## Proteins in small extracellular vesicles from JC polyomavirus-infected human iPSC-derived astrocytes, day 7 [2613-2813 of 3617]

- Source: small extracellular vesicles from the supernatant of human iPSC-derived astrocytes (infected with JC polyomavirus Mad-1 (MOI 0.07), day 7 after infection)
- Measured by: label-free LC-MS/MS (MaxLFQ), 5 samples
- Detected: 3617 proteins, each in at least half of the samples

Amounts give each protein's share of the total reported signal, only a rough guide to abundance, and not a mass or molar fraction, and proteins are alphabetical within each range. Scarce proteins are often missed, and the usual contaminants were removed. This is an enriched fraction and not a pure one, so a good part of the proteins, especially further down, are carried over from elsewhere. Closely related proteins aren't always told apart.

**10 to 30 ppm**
- ABRACL, Costars family protein ABRACL
- ABRAXAS2, BRISC complex subunit Abraxas 2  usual location: cytoplasm and nucleus
- ACOT13, Acyl-coenzyme A thioesterase 13  usual location: cytoplasm and cytosol
- ACSS2, Acetyl-coenzyme A synthetase, cytoplasmic  usual location: cytoplasm and cytosol
- AGO1, Protein argonaute-1  usual location: cytoplasm and p-body
- AGPAT1, 1-acyl-sn-glycerol-3-phosphate acyltransferase alpha  usual location: endoplasmic reticulum
- ALDOB, Fructose-bisphosphate aldolase B  usual location: cytoplasm and cytosol
- ARHGAP5, Rho GTPase-activating protein 5  usual location: cytoplasm and cell membrane
- ASPSCR1, Tether containing UBX domain for GLUT4  usual location: endomembrane system and endoplasmic reticulum
- ATG7, Ubiquitin-like modifier-activating enzyme ATG7  usual location: cytoplasm and preautophagosomal structure
- ATP13A2, Polyamine-transporting ATPase 13A2  usual location: lysosome and late endosome membrane
- ATP9A, Probable phospholipid-transporting ATPase IIA  usual location: early endosome membrane and recycling endosome membrane
- BCAR1, Breast cancer anti-estrogen resistance protein 1  usual location: cell junction and focal adhesion
- BCAS2, Pre-mRNA-splicing factor SPF27  usual location: nucleus and nucleolus
- CAMK1D, Calcium/calmodulin-dependent protein kinase type 1D  usual location: cytoplasm and nucleus
- CCAR1, Cell division cycle and apoptosis regulator protein 1  usual location: cytoplasm and perinuclear region
- CCZ1B/CCZ1, Vacuolar fusion protein CCZ1 homolog B  usual location: lysosome
- CDC5L, Cell division cycle 5-like protein  usual location: nucleus and cytoplasm
- CERT1, Ceramide transfer protein  usual location: cytoplasm and Golgi
- CHST7, Carbohydrate sulfotransferase 7  usual location: Golgi
- CIB1, Calcium and integrin-binding protein 1  usual location: membrane and cell membrane
- CKS1B, Cyclin-dependent kinases regulatory subunit 1
- COPS5, COP9 signalosome complex subunit 5  usual location: cytoplasm and cytosol
- COX4I1, Cytochrome c oxidase subunit 4 isoform 1, mitochondrial  usual location: mitochondrion
- CST3, Cystatin-C  usual location: secreted
- CSTF2T, Cleavage stimulation factor subunit 2 tau variant  usual location: nucleus
- CUL1, Cullin-1
- DAB1, Disabled homolog 1  usual location: cytoplasm
- DAGLB, Diacylglycerol lipase-beta  usual location: cell membrane
- DAZAP1, DAZ-associated protein 1  usual location: cytoplasm and nucleus
- DDX18, ATP-dependent RNA helicase DDX18  usual location: nucleus and nucleolus
- DDX50, ATP-dependent RNA helicase DDX50  usual location: nucleus and nucleolus
- DHX15, ATP-dependent RNA helicase DHX15  usual location: nucleus and nucleolus
- DNAAF10, Dynein axonemal assembly factor 10  usual location: dynein axonemal particle
- DNAJC2, DnaJ homolog subfamily C member 2  usual location: nucleus and cytoplasm
- DPYD, Dihydropyrimidine dehydrogenase [NADP(+)]  usual location: cytoplasm
- DRG2, Developmentally-regulated GTP-binding protein 2  usual location: nucleus and cytoplasm
- ECI1, Enoyl-CoA delta isomerase 1, mitochondrial  usual location: mitochondrion
- ECI2, Enoyl-CoA delta isomerase 2  usual location: mitochondrion and peroxisome
- ELMO1, Engulfment and cell motility protein 1  usual location: cytoplasm and cell membrane
- ENSA, Alpha-endosulfine  usual location: cytoplasm
- EPB41, Protein 4.1  usual location: cytoplasm and cytoskeleton
- ERH, Enhancer of rudimentary homolog  usual location: nucleus
- ERO1A, ERO1-like protein alpha  usual location: endoplasmic reticulum and Golgi
- ETFB, Electron transfer flavoprotein subunit beta  usual location: mitochondrion
- EXOSC10, Exosome complex component 10  usual location: cytoplasm and nucleus
- FDFT1, Squalene synthase  usual location: endoplasmic reticulum
- FERMT1, Fermitin family homolog 1  usual location: cytoplasm and cytoskeleton
- FGFRL1, Fibroblast growth factor receptor-like 1  usual location: membrane
- FKBP8, Peptidyl-prolyl cis-trans isomerase FKBP8  usual location: mitochondrion
- FN3K, Fructosamine-3-kinase
- FXR2, RNA-binding protein FXR2  usual location: cytoplasm and cytoplasmic ribonucleoprotein granule
- FYCO1, FYVE and coiled-coil domain-containing protein 1  usual location: cytoplasmic vesicle and autophagosome
- GALNT7, N-acetylgalactosaminyltransferase 7  usual location: Golgi
- GCDH, Glutaryl-CoA dehydrogenase, mitochondrial  usual location: mitochondrion
- GFPT2, Glutamine--fructose-6-phosphate aminotransferase [isomerizing] 2
- GK/GK3, Glycerol kinase  usual location: mitochondrion and nucleus
- GLS, Glutaminase kidney isoform, mitochondrial  usual location: mitochondrion and cytoplasm
- GOLGB1, Golgin subfamily B member 1  usual location: Golgi
- GOLM2, Protein GOLM2  usual location: membrane
- GOSR1, Golgi SNAP receptor complex member 1  usual location: Golgi
- GPAA1, GPI-anchor transamidase component GPAA1  usual location: endoplasmic reticulum
- GPSM1, G-protein-signaling modulator 1  usual location: cytoplasm and cytosol
- GRIK2, Glutamate receptor ionotropic, kainate 2  usual location: cell membrane and postsynaptic cell membrane
- GRPEL1, GrpE protein homolog 1, mitochondrial  usual location: mitochondrion
- GSK3A, Glycogen synthase kinase-3 alpha
- GTF2F1, General transcription factor IIF subunit 1  usual location: nucleus
- HSPA14, Heat shock 70 kDa protein 14  usual location: cytoplasm and cytosol
- IDE, Insulin-degrading enzyme  usual location: cytoplasm and cytosol
- IFI16, Gamma-interferon-inducible protein 16  usual location: nucleus and cytoplasm
- IFT27, Intraflagellar transport protein 27 homolog  usual location: cell projection and cilium
- IPO4, Importin-4  usual location: cytoplasm and nucleus
- IQGAP3, Ras GTPase-activating-like protein IQGAP3
- ITGB1BP1, Integrin beta-1-binding protein 1  usual location: nucleus and cytoplasm
- ITM2B, Integral membrane protein 2B  usual location: Golgi and cell membrane
- KCMF1, E3 ubiquitin-protein ligase KCMF1  usual location: cytoplasm and late endosome
- KIFBP, KIF-binding protein  usual location: cytoplasm and cytoskeleton
- LARP7, La-related protein 7  usual location: nucleus and nucleoplasm
- LAYN, Layilin  usual location: membrane
- LIMD1, LIM domain-containing protein 1  usual location: cytoplasm and nucleus
- LRP4, Low-density lipoprotein receptor-related protein 4  usual location: cell membrane
- LRRFIP1, Leucine-rich repeat flightless-interacting protein 1  usual location: nucleus and cytoplasm
- LRRN1, Leucine-rich repeat neuronal protein 1  usual location: membrane
- MAK16, Protein MAK16 homolog  usual location: nucleus and nucleolus
- MAPRE3, Microtubule-associated protein RP/EB family member 3  usual location: cytoplasm and cytoskeleton
- MEMO1, Protein MEMO1
- MMS19, MMS19 nucleotide excision repair protein homolog  usual location: nucleus and cytoplasm
- MMUT, Methylmalonyl-CoA mutase, mitochondrial  usual location: mitochondrion and cytoplasm
- MSH6, DNA mismatch repair protein Msh6  usual location: nucleus and chromosome
- MYL6B, Myosin light chain 6B
- NEXN, Nexilin  usual location: cytoplasm and cytoskeleton
- NHSL3, NHS-like protein 3
- NNT, NAD(P) transhydrogenase, mitochondrial  usual location: mitochondrion
- NOL3, Nucleolar protein 3  usual location: nucleus and nucleolus
- NPM3, Nucleoplasmin-3  usual location: nucleus and nucleolus
- NPR2, Atrial natriuretic peptide receptor 2  usual location: cell membrane
- NRBP1, Nuclear receptor-binding protein  usual location: cytoplasm and cell cortex
- NUBP1, Cytosolic Fe-S cluster assembly factor NUBP1  usual location: cytoplasm and nucleus
- NUDT1, Oxidized purine nucleoside triphosphate hydrolase  usual location: cytoplasm and cytosol
- NUP93, Nuclear pore complex protein Nup93  usual location: nucleus and nuclear pore complex
- OAT, Ornithine aminotransferase, mitochondrial  usual location: mitochondrion
- OLFML2A, Olfactomedin-like protein 2A  usual location: secreted
- OSBPL8, Oxysterol-binding protein-related protein 8  usual location: endoplasmic reticulum and nucleus
- OVCA2, Esterase OVCA2
- PAPSS2, Bifunctional 3'-phosphoadenosine 5'-phosphosulfate synthase 2
- PCK2, Phosphoenolpyruvate carboxykinase [GTP], mitochondrial  usual location: mitochondrion
- PDGFB, Platelet-derived growth factor subunit B  usual location: secreted
- PDHA1, Pyruvate dehydrogenase E1 component subunit alpha, somatic form, mitochondrial  usual location: mitochondrion
- PITHD1, PITH domain-containing protein 1  usual location: cytoplasm
- PLAA, Phospholipase A-2-activating protein  usual location: nucleus and cytoplasm
- PLEKHA4, Pleckstrin homology domain-containing family A member 4  usual location: cytoplasm and membrane
- PMM1, Phosphomannomutase 1  usual location: cytoplasm
- POLR2A, DNA-directed RNA polymerase II subunit RPB1  usual location: nucleus and cytoplasm
- POLR2L, DNA-directed RNA polymerases I, II, and III subunit RPABC5  usual location: nucleus and nucleolus
- POP1, Ribonucleases P/MRP protein subunit POP1  usual location: nucleus and nucleolus
- PPL, Periplakin  usual location: cell junction and desmosome
- PPP4R1, Serine/threonine-protein phosphatase 4 regulatory subunit 1
- PRICKLE2, Prickle-like protein 2  usual location: nucleus
- PRKAB1, 5'-AMP-activated protein kinase subunit beta-1
- PRKCD, Protein kinase C delta type  usual location: cytoplasm and perinuclear region
- PRPF40A, Pre-mRNA-processing factor 40 homolog A  usual location: nucleus
- PTPRM, Receptor-type tyrosine-protein phosphatase mu  usual location: cell membrane
- QTRT1, Queuine tRNA-ribosyltransferase catalytic subunit 1  usual location: cytoplasm and mitochondrion
- RAB27A, Ras-related protein Rab-27A  usual location: membrane and melanosome
- RAB2B, Ras-related protein Rab-2B  usual location: cell membrane and endoplasmic reticulum
- RAB3GAP2, Rab3 GTPase-activating protein non-catalytic subunit  usual location: cytoplasm and endoplasmic reticulum
- RABEP2, Rab GTPase-binding effector protein 2  usual location: cytoplasm and early endosome
- RAD23A, UV excision repair protein RAD23 homolog A  usual location: nucleus
- RAF1, RAF proto-oncogene serine/threonine-protein kinase  usual location: cytoplasm and cell membrane
- RANBP9, Ran-binding protein 9  usual location: cytoplasm and nucleus
- RASAL2, Ras GTPase-activating protein nGAP
- RBM3, RNA-binding protein 3  usual location: nucleus and cytoplasm
- RECQL, ATP-dependent DNA helicase Q1  usual location: nucleus
- RFFL, E3 ubiquitin-protein ligase rififylin  usual location: cytoplasm and cytosol
- RMDN1, Regulator of microtubule dynamics protein 1  usual location: cytoplasm and cytoskeleton
- RPIA, Ribose-5-phosphate isomerase
- RRAD, GTP-binding protein RAD  usual location: cell membrane
- RTF1, RNA polymerase-associated protein RTF1 homolog  usual location: nucleus and nucleoplasm
- SACS, Sacsin  usual location: cytoplasm
- SAMHD1, Deoxynucleoside triphosphate triphosphohydrolase SAMHD1  usual location: nucleus and chromosome
- SCARB1, Scavenger receptor class B member 1  usual location: cell membrane and membrane
- SCRN2, Secernin-2
- SEC61G, Protein transport protein Sec61 subunit gamma  usual location: endoplasmic reticulum
- SGTB, Small glutamine-rich tetratricopeptide repeat-containing protein beta
- SIRT2, NAD-dependent protein deacetylase sirtuin-2  usual location: nucleus and cytoplasm
- SLC26A2, Sulfate transporter  usual location: cell membrane and apical cell membrane
- SLC35F6, Solute carrier family 35 member F6  usual location: mitochondrion and lysosome
- SLC5A3, Sodium/myo-inositol cotransporter  usual location: apical cell membrane and basolateral cell membrane
- SLC5A6, Sodium-dependent multivitamin transporter  usual location: cell membrane and apical cell membrane
- SLC6A8, Sodium- and chloride-dependent creatine transporter 1  usual location: cell membrane and apical cell membrane
- SLIT2, Slit homolog 2 protein  usual location: secreted
- SON, Protein SON  usual location: nucleus
- SORBS2, Sorbin and SH3 domain-containing protein 2  usual location: cytoplasm and perinuclear region
- SPC25, Kinetochore protein Spc25  usual location: nucleus and chromosome
- SRA1, Steroid receptor RNA activator 1  usual location: nucleus and cytoplasm
- SRRM1, Serine/arginine repetitive matrix protein 1  usual location: nucleus
- SSR1, Translocon-associated protein subunit alpha  usual location: endoplasmic reticulum
- STK26, Serine/threonine-protein kinase 26  usual location: cytoplasm and Golgi
- STX6, Syntaxin-6  usual location: Golgi and recycling endosome membrane
- SYNE1, Nesprin-1  usual location: nucleus and cytoplasm
- TANC2, Protein TANC2  usual location: cell projection and dendritic spine
- TBC1D9B, TBC1 domain family member 9B  usual location: membrane
- TMED8, Protein TMED8
- TRA2A, Transformer-2 protein homolog alpha  usual location: nucleus
- TRAPPC3, Trafficking protein particle complex subunit 3  usual location: Golgi and endoplasmic reticulum
- TRIM21, E3 ubiquitin-protein ligase TRIM21  usual location: cytoplasm and cytoplasmic vesicle
- UBAP1, Ubiquitin-associated protein 1  usual location: cytoplasm and cytosol
- UBE2K, Ubiquitin-conjugating enzyme E2 K  usual location: cytoplasm
- UBP1, Upstream-binding protein 1  usual location: nucleus
- UBXN4, UBX domain-containing protein 4  usual location: endoplasmic reticulum and nucleus
- WASHC4, WASH complex subunit 4  usual location: early endosome
- WDR26, WD repeat-containing protein 26  usual location: cytoplasm and nucleus
- ZC3H7B, Zinc finger CCCH domain-containing protein 7B  usual location: nucleus
- ZC3HAV1L, Zinc finger CCCH-type antiviral protein 1-like

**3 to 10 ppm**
- AQP1, Aquaporin-1  usual location: cell membrane
- BOP1, Ribosome biogenesis protein BOP1  usual location: nucleus and nucleolus
- CMTM6, CKLF-like MARVEL transmembrane domain-containing protein 6  usual location: cell membrane and early endosome membrane
- CYTH2, Cytohesin-2  usual location: cell membrane and cytoplasm
- EBNA1BP2, Probable rRNA-processing protein EBP2  usual location: nucleus and nucleolus
- EFR3B, Protein EFR3 homolog B  usual location: cell membrane and cytoplasm
- EXOSC2, Exosome complex component RRP4  usual location: cytoplasm and nucleus
- FUS, RNA-binding protein FUS  usual location: nucleus
- GAB1, GRB2-associated-binding protein 1
- GRK5, G protein-coupled receptor kinase 5  usual location: cytoplasm and nucleus
- H1-4/H1-1, Histone H1.4  usual location: nucleus and chromosome
- HCFC1, Host cell factor 1  usual location: cytoplasm and nucleus
- HNMT, Histamine N-methyltransferase  usual location: cytoplasm
- IL6ST, Interleukin-6 receptor subunit beta  usual location: cell membrane and secreted
- KDSR, 3-ketodihydrosphingosine reductase  usual location: endoplasmic reticulum
- LONP1, Lon protease homolog, mitochondrial  usual location: mitochondrion
- PCDH17, Protocadherin-17  usual location: cell membrane
- PHF5A, PHD finger-like domain-containing protein 5A  usual location: nucleus
- SLC12A7, Solute carrier family 12 member 7  usual location: cell membrane
- SMARCE1, SWI/SNF-related matrix-associated actin-dependent regulator of chromatin subfamily E member 1  usual location: nucleus
- SNRNP40, U5 small nuclear ribonucleoprotein 40 kDa protein  usual location: nucleus
- TAOK2, Serine/threonine-protein kinase TAO2  usual location: cytoplasmic vesicle membrane and cytoplasm
- THTPA, Thiamine-triphosphatase  usual location: cytoplasm
- TIAL1, Nucleolysin TIAR  usual location: nucleus and cytoplasm
- TRIM26, Tripartite motif-containing protein 26  usual location: cytoplasm and nucleus
- VPS11, Vacuolar protein sorting-associated protein 11 homolog
- WDR18, WD repeat-containing protein 18  usual location: nucleus and nucleolus